Title: Protein abundance in adult mouse testis from vehicle-injected ICR controls (rows 1–210 of 3576)

Whole testes were taken from adult ICR mice 30 days after a single intraperitoneal injection of vehicle alone. These animals are the untreated reference for a busulfan model. Busulfan is an alkylating agent that kills dividing spermatogonia and so depletes the germ line. Adult testis consists mostly of germ cells at all stages of spermatogenesis, supported by Sertoli cells, with testosterone-producing Leydig cells in the interstitium.

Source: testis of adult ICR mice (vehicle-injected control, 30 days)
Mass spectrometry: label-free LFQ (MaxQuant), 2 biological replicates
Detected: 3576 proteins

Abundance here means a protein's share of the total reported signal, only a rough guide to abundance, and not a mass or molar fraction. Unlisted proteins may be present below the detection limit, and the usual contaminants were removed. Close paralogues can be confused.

rank,gene name,accession,protein,share (%),seen in
1,Ldhc,P00342,L-lactate dehydrogenase C chain,2.6,2/2
2,Hspa5,P20029,Endoplasmic reticulum chaperone BiP,1.9,2/2
3,Hspa2,P17156,Heat shock-related 70 kDa protein 2,1.9,2/2
4,Alb,P07724,Albumin,1.8,2/2
5,H2bc4/H2bc18/H2bc9/…,Q6ZWY9,Histone H2B type 1-C/E/G,1.5,2/2
6,Tuba1a,P68369,Tubulin alpha-1A chain,1.3,2/2
7,Actb,P60710,"Actin, cytoplasmic 1",1.3,2/2
8,H2ax,P27661,Histone H2AX,1.2,2/2
9,Hsp90ab1,P11499,Heat shock protein HSP 90-beta,1.2,2/2
10,Eef1a1,P10126,Elongation factor 1-alpha 1,1.1,2/2
11,Gstm2,P15626,Glutathione S-transferase Mu 2,1.1,2/2
12,Hsp90aa1,P07901,Heat shock protein HSP 90-alpha,0.98,2/2
13,Hbb-b1,P02088,Hemoglobin subunit beta-1,0.95,2/2
14,Hsp90b1,P08113,Endoplasmin,0.82,2/2
15,Tubb4b/Tubb4a,P68372,Tubulin beta-4B chain,0.77,2/2
16,Aldh1a1,P24549,Aldehyde dehydrogenase 1A1,0.77,2/2
17,H4c1,P62806,Histone H4,0.74,2/2
18,Calr,P14211,Calreticulin,0.72,2/2
19,Pdia3,P27773,Protein disulfide-isomerase A3,0.72,2/2
20,Ywhae,P62259,14-3-3 protein epsilon,0.7,2/2
21,Ppia,P17742,Peptidyl-prolyl cis-trans isomerase A,0.6,2/2
22,Hba,P01942,Hemoglobin subunit alpha,0.57,2/2
23,Hnrnpk,P61979,Heterogeneous nuclear ribonucleoprotein K,0.57,2/2
24,Vcp,Q01853,Transitional endoplasmic reticulum ATPase,0.55,2/2
25,Hnrnpa2b1,O88569,Heterogeneous nuclear ribonucleoproteins A2/B1,0.53,2/2
26,H1-2,P15864,Histone H1.2,0.53,2/2
27,Hspa4l,P48722,Heat shock 70 kDa protein 4L,0.53,2/2
28,Akr1b1,P45376,Aldo-keto reductase family 1 member B1,0.49,2/2
29,H3-3a/H3-5/H3c2/…,P84244,Histone H3.3,0.48,2/2
30,Vim,P20152,Vimentin,0.46,2/2
31,Ybx2,Q9Z2C8,Y-box-binding protein 2,0.43,2/2
32,Gstm5,P48774,Glutathione S-transferase Mu 5,0.42,2/2
33,Pebp1,P70296,Phosphatidylethanolamine-binding protein 1,0.4,2/2
34,Gstm1,P10649,Glutathione S-transferase Mu 1,0.4,2/2
35,Cyp17a1,P27786,"Steroid 17-alpha-hydroxylase/17,20 lyase",0.37,2/2
36,Tf,Q921I1,Serotransferrin,0.37,2/2
37,Prdx1,P35700,Peroxiredoxin-1,0.35,2/2
38,Eno1,P17182,Alpha-enolase,0.34,2/2
39,Pkm,P52480,Pyruvate kinase PKM,0.33,2/2
40,Vdac2,Q60930,Non-selective voltage-gated ion channel VDAC2,0.32,2/2
41,Akap4,Q60662,A-kinase anchor protein 4,0.32,2/2
42,Nme2,Q01768,Nucleoside diphosphate kinase B,0.32,2/2
43,Pabpc1,P29341,Polyadenylate-binding protein 1,0.32,2/2
44,Hspa8,P63017,Heat shock cognate 71 kDa protein,0.32,2/2
45,Pgp,Q8CHP8,Glycerol-3-phosphate phosphatase,0.32,2/2
46,Gapdh,P16858,Glyceraldehyde-3-phosphate dehydrogenase,0.31,2/2
47,Atp5f1b,P56480,"ATP synthase F(1) complex catalytic subunit beta, mitochondrial",0.31,2/2
48,Dync1h1,Q9JHU4,Cytoplasmic dynein 1 heavy chain 1,0.31,2/2
49,Cltc,Q68FD5,Clathrin heavy chain 1,0.31,2/2
50,Cct4,P80315,T-complex protein 1 subunit delta,0.3,2/2
51,Ywhaz,P63101,14-3-3 protein zeta/delta,0.29,2/2
52,Pgam2,O70250,Phosphoglycerate mutase 2,0.29,2/2
53,Ipo5,Q8BKC5,Importin-5,0.29,2/2
54,H2ac20/Hist2h2aa1/H2aj,Q64523,Histone H2A type 2-C,0.28,2/2
55,Cct2,P80314,T-complex protein 1 subunit beta,0.28,2/2
56,Hyou1,Q9JKR6,Hypoxia up-regulated protein 1,0.27,2/2
57,Tcp1,P11983,T-complex protein 1 subunit alpha,0.27,2/2
58,Hnrnpu,Q8VEK3,Heterogeneous nuclear ribonucleoprotein U,0.26,2/2
59,Piwil1,Q9JMB7,Piwi-like protein 1,0.26,2/2
60,Nasp,B1AU75,Nuclear autoantigenic sperm protein,0.26,2/2
61,Calm3/Calm2/Calm1/…,P0DP28,Calmodulin-3,0.25,2/2
62,Aldoa,P05064,Fructose-bisphosphate aldolase A,0.25,2/2
63,Dpep3,Q9DA79,Dipeptidase 3,0.25,2/2
64,Eef2,P58252,Elongation factor 2,0.24,2/2
65,Ran,P62827,GTP-binding nuclear protein Ran,0.24,2/2
66,Tkfc,Q8VC30,Triokinase/FMN cyclase,0.24,2/2
67,Gpx4,O70325,Phospholipid hydroperoxide glutathione peroxidase GPX4,0.24,2/2
68,Pdha2,P35487,"Pyruvate dehydrogenase E1 component subunit alpha, testis-specific form, mitochondrial",0.24,2/2
69,Stip1,Q60864,Stress-induced-phosphoprotein 1,0.23,2/2
70,Sucla2,Q9Z2I9,"Succinate--CoA ligase [ADP-forming] subunit beta, mitochondrial",0.23,2/2
71,Tex101,Q9JMI7,Testis-expressed protein 101,0.23,2/2
72,Eef1g,Q9D8N0,Elongation factor 1-gamma,0.22,2/2
73,Me1,P06801,NADP-dependent malic enzyme,0.22,2/2
74,Fabp9,O08716,Fatty acid-binding protein 9,0.22,2/2
75,Hspa4,Q61316,Heat shock 70 kDa protein 4,0.22,2/2
76,Slc2a3,P32037,"Solute carrier family 2, facilitated glucose transporter member 3",0.22,2/2
77,Ldhb,P16125,L-lactate dehydrogenase B chain,0.22,2/2
78,Acyp1,P56376,Acylphosphatase-1,0.22,2/2
79,Canx,P35564,Calnexin,0.21,2/2
80,Aldh2,P47738,"Aldehyde dehydrogenase, mitochondrial",0.21,2/2
81,Cct8,P42932,T-complex protein 1 subunit theta,0.21,2/2
82,Rsph1,Q8VIG3,Radial spoke head 1 homolog,0.21,2/2
83,Mdh2,P08249,"Malate dehydrogenase, mitochondrial",0.21,2/2
84,Cfl1,P18760,Cofilin-1,0.2,2/2
85,Cct5,P80316,T-complex protein 1 subunit epsilon,0.2,2/2
86,Pdia6,Q922R8,Protein disulfide-isomerase A6,0.2,2/2
87,Psip1,Q99JF8,PC4 and SFRS1-interacting protein,0.2,2/2
88,Pgam1,Q9DBJ1,Phosphoglycerate mutase 1,0.2,2/2
89,Cse1l,Q9ERK4,Exportin-2,0.2,2/2
90,Asrgl1,Q8C0M9,Isoaspartyl peptidase/L-asparaginase,0.19,2/2
91,Cct7,P80313,T-complex protein 1 subunit eta,0.19,2/2
92,Oxct2a/Oxct2b,Q9JJN4,"Succinyl-CoA:3-ketoacid coenzyme A transferase 2A, mitochondrial",0.19,2/2
93,Pgk2,P09041,Phosphoglycerate kinase 2,0.19,2/2
94,H1-1,P43275,Histone H1.1,0.19,2/2
95,Hmgcs2,P54869,"Hydroxymethylglutaryl-CoA synthase, mitochondrial",0.18,2/2
96,Ldhal6b,Q8BVP2,L-lactate dehydrogenase,0.18,2/2
97,Npm1,Q61937,Nucleophosmin,0.18,2/2
98,Cct6a,P80317,T-complex protein 1 subunit zeta,0.18,2/2
99,Tpp2,Q64514,Tripeptidyl-peptidase 2,0.18,2/2
100,Slc25a4,P48962,ADP/ATP translocase 1,0.18,2/2
101,Trim28,Q62318,Transcription intermediary factor 1-beta,0.18,2/2
102,Odf2,A3KGV1,Outer dense fiber protein 2,0.18,2/2
103,Myh11,A0A338P6K2,Myosin-11,0.18,2/2
104,Cs,Q9CZU6,"Citrate synthase, mitochondrial",0.17,2/2
105,Cct3,P80318,T-complex protein 1 subunit gamma,0.17,2/2
106,Fabp3,P11404,"Fatty acid-binding protein, heart",0.17,2/2
107,Cand1,Q6ZQ38,Cullin-associated NEDD8-dissociated protein 1,0.17,2/2
108,Fkbp4,P30416,Peptidyl-prolyl cis-trans isomerase FKBP4,0.17,2/2
109,Vdac3,Q60931,Non-selective voltage-gated ion channel VDAC3,0.16,2/2
110,P4hb,P09103,Protein disulfide-isomerase,0.16,2/2
111,Hnrnpa3,Q8BG05,Heterogeneous nuclear ribonucleoprotein A3,0.16,2/2
112,Pgk1,P09411,Phosphoglycerate kinase 1,0.16,2/2
113,Hnrnpm,Q9D0E1,Heterogeneous nuclear ribonucleoprotein M,0.16,2/2
114,Bhmt,O35490,Betaine--homocysteine S-methyltransferase 1,0.16,2/2
115,Clgn,P52194,Calmegin,0.15,2/2
116,Aco2,Q99KI0,"Aconitate hydratase, mitochondrial",0.15,2/2
117,Spata20,Q80YT5,Spermatogenesis-associated protein 20,0.15,2/2
118,Rpn1,Q91YQ5,Dolichyl-diphosphooligosaccharide--protein glycosyltransferase subunit 1,0.15,2/2
119,Cabs1,Q8C633,Calcium-binding and spermatid-specific protein 1,0.15,2/2
120,Ass1,P16460,Argininosuccinate synthase,0.15,2/2
121,Dars1,Q922B2,"Aspartate--tRNA ligase, cytoplasmic",0.15,2/2
122,Matr3,Q8K310,Matrin-3,0.15,2/2
123,Akr1b8,P45377,Aldose reductase-related protein 2,0.15,2/2
124,Uchl1,Q9R0P9,Ubiquitin carboxyl-terminal hydrolase isozyme L1,0.14,2/2
125,Eif4a1,P60843,Eukaryotic initiation factor 4A-I,0.14,2/2
126,Dlat,Q8BMF4,"Dihydrolipoyllysine-residue acetyltransferase component of pyruvate dehydrogenase complex, mitochondrial",0.14,2/2
127,Hnrnpl,Q8R081,Heterogeneous nuclear ribonucleoprotein L,0.14,2/2
128,Akap12,Q9WTQ5,A-kinase anchor protein 12,0.14,2/2
129,Sod1,P08228,Superoxide dismutase [Cu-Zn],0.14,2/2
130,Tkt,P40142,Transketolase,0.14,2/2
131,Tuba3a,P05214,Tubulin alpha-3 chain,0.14,2/2
132,Ptges3,Q9R0Q7,Prostaglandin E synthase 3,0.14,2/2
133,Sdha,Q8K2B3,"Succinate dehydrogenase [ubiquinone] flavoprotein subunit, mitochondrial",0.14,2/2
134,Uba1,Q02053,Ubiquitin-like modifier-activating enzyme 1,0.14,2/2
135,Prdx6,O08709,Peroxiredoxin-6,0.14,2/2
136,Cap1,P40124,Adenylyl cyclase-associated protein 1,0.13,2/2
137,Hmgb2,P30681,High mobility group protein B2,0.13,2/2
138,Vapa,Q9WV55,Vesicle-associated membrane protein-associated protein A,0.13,2/2
139,Hadha,Q8BMS1,"Trifunctional enzyme subunit alpha, mitochondrial",0.13,2/2
140,Prdx2,Q61171,Peroxiredoxin-2,0.13,2/2
141,Ddx5,Q61656,Probable ATP-dependent RNA helicase DDX5,0.13,2/2
142,Txnrd3,Q99MD6,Thioredoxin reductase 3,0.13,2/2
143,Diablo,Q9JIQ3,Diablo IAP-binding mitochondrial protein,0.13,2/2
144,Rpl3,P27659,Large ribosomal subunit protein uL3,0.13,2/2
145,Ncl,P09405,Nucleolin,0.13,2/2
146,Acsbg1,Q99PU5,Long-chain-fatty-acid--CoA ligase ACSBG1,0.13,2/2
147,Tpi1,P17751,Triosephosphate isomerase,0.12,2/2
148,Hpx,Q91X72,Hemopexin,0.12,2/2
149,Ddx4,Q3V086,RNA helicase,0.12,2/2
150,Gpi,P06745,Glucose-6-phosphate isomerase,0.12,2/2
151,Pbdc1,Q9D0B6,Protein PBDC1,0.12,2/2
152,Tpm3-rs7,D3Z2H9,"Tropomyosin 3, related sequence 7",0.12,2/2
153,Isyna1,Q9JHU9,Inositol-3-phosphate synthase 1,0.12,2/2
154,H1-6,Q07133,Histone H1t,0.12,2/2
155,Atp5f1a,Q03265,"ATP synthase F(1) complex subunit alpha, mitochondrial",0.12,2/2
156,Mdh1,P14152,"Malate dehydrogenase, cytoplasmic",0.11,2/2
157,Rps3,P62908,Small ribosomal subunit protein uS3,0.11,2/2
158,Irgc,Q8C262,Interferon-inducible GTPase 5,0.11,2/2
159,Acat1,Q8QZT1,"Acetyl-CoA acetyltransferase, mitochondrial",0.11,2/2
160,Psmd2,Q8VDM4,26S proteasome non-ATPase regulatory subunit 2,0.11,2/2
161,Hspe1,Q64433,"10 kDa heat shock protein, mitochondrial",0.11,2/2
162,Mif,P34884,Macrophage migration inhibitory factor,0.11,2/2
163,Ywhaq,P68254,14-3-3 protein theta,0.11,2/2
164,Akap3,O88987,A-kinase anchor protein 3,0.11,2/2
165,Suclg1,Q9WUM5,"Succinate--CoA ligase [ADP/GDP-forming] subunit alpha, mitochondrial",0.11,2/2
166,Basp1,Q91XV3,Brain acid soluble protein 1,0.11,2/2
167,Hbb-bs,A8DUK4,Beta-globin,0.11,1/2
168,Nudc,O35685,Nuclear migration protein nudC,0.11,2/2
169,Col6a3,J3QQ16,"Collagen, type VI, alpha 3",0.11,2/2
170,Stmn1,P54227,Stathmin,0.11,2/2
171,Dld,O08749,"Dihydrolipoyl dehydrogenase, mitochondrial",0.11,2/2
172,Ppp1cc,P63087,Serine/threonine-protein phosphatase PP1-gamma catalytic subunit,0.11,2/2
173,Fbp1,Q9QXD6,"Fructose-1,6-bisphosphatase 1",0.1,2/2
174,Igkc,P01837,Immunoglobulin kappa constant,0.1,2/2
175,Sccpdh,Q8R127,Saccharopine dehydrogenase-like oxidoreductase,0.1,2/2
176,Slc3a2,P10852,Amino acid transporter heavy chain SLC3A2,0.1,2/2
177,Hnrnph1,O35737,Heterogeneous nuclear ribonucleoprotein H,0.1,2/2
178,Rab1a,P62821,Ras-related protein Rab-1A,0.1,2/2
179,Rps18,P62270,Small ribosomal subunit protein uS13,0.1,2/2
180,Rps4x,P62702,Small ribosomal subunit protein eS4,0.1,2/2
181,Hspa9,P38647,"Stress-70 protein, mitochondrial",0.1,2/2
182,Immt,Q8CAQ8,MICOS complex subunit Mic60,0.1,2/2
183,Ddx39b,Q9Z1N5,Spliceosome RNA helicase Ddx39b,0.1,2/2
184,Ak1,Q9R0Y5,Adenylate kinase isoenzyme 1,0.1,2/2
185,Uqcrc2,Q9DB77,"Cytochrome b-c1 complex subunit 2, mitochondrial",0.1,2/2
186,Cby2,Q32MG2,Protein chibby homolog 2,0.099,2/2
187,Tomm34,Q9CYG7,Mitochondrial import receptor subunit TOM34,0.098,2/2
188,Hsd17b4,P51660,Peroxisomal multifunctional enzyme type 2,0.098,2/2
189,Bsg,P18572,Basigin,0.097,2/2
190,Slc25a31,Q3V132,ADP/ATP translocase 4,0.097,2/2
191,Rpl6,P47911,Large ribosomal subunit protein eL6,0.097,2/2
192,Rpl4,Q9D8E6,Large ribosomal subunit protein uL4,0.096,2/2
193,Pcbp1,P60335,Poly(rC)-binding protein 1,0.095,2/2
194,Pgd,Q9DCD0,"6-phosphogluconate dehydrogenase, decarboxylating",0.095,2/2
195,Serpina1a/Serpina1c,P07758,Alpha-1-antitrypsin 1-1,0.095,2/2
196,Rps9,Q6ZWN5,Small ribosomal subunit protein uS4,0.095,2/2
197,Kpnb1,P70168,Importin subunit beta-1,0.095,2/2
198,Hnrnpf,Q9Z2X1,Heterogeneous nuclear ribonucleoprotein F,0.094,2/2
199,Hint1,P70349,Adenosine 5'-monophosphoramidase HINT1,0.093,2/2
200,Hnrnpa0,Q9CX86,Heterogeneous nuclear ribonucleoprotein A0,0.093,2/2
201,Uqcrfs1,Q9CR68,"Cytochrome b-c1 complex subunit Rieske, mitochondrial",0.093,2/2
202,Ybx3,Q9JKB3,Y-box-binding protein 3,0.092,2/2
203,Rps19,Q9CZX8,Small ribosomal subunit protein eS19,0.092,2/2
204,Psma1,Q9R1P4,Proteasome subunit alpha type-1,0.091,2/2
205,Hspa1l,P16627,Heat shock 70 kDa protein 1-like,0.091,2/2
206,Plec,Q9QXS1,Plectin,0.091,2/2
207,Ap2b1,Q9DBG3,AP-2 complex subunit beta,0.091,2/2
208,Uqcrc1,Q9CZ13,"Cytochrome b-c1 complex subunit 1, mitochondrial",0.091,2/2
209,Hnrnpc,Q9Z204,Heterogeneous nuclear ribonucleoproteins C1/C2,0.089,2/2
210,Rps27a,P62983,Ubiquitin-ribosomal protein eS31 fusion protein,0.089,2/2

Germ-cell-specific proteins rank near the top, including the testis lactate dehydrogenase LDHC, the spermatocyte chaperone HSPA2, the sperm fibrous-sheath protein AKAP4 and the germ-cell RNA-binding protein YBX2. Leydig-cell steroidogenesis is represented by CYP17A1. Albumin and hemoglobin come from blood held in the tissue rather than from testicular cells.